# CATD (Cathepsin D), Salmo salar [B5X234]

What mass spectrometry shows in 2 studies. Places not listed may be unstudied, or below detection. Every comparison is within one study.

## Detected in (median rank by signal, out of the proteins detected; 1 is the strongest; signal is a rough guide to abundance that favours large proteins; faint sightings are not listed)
- pituitary gland  #820 of 9400 (1 study)
- blood plasma  #220 of 370 (1 study)
- medulla oblongata  #1700 of 9100 (1 study)
- optic tectum  #2000 of 9400 (1 study)
- telencephalon  #2100 of 9700 (1 study)
- cerebellum  #2500 of 9300 (1 study)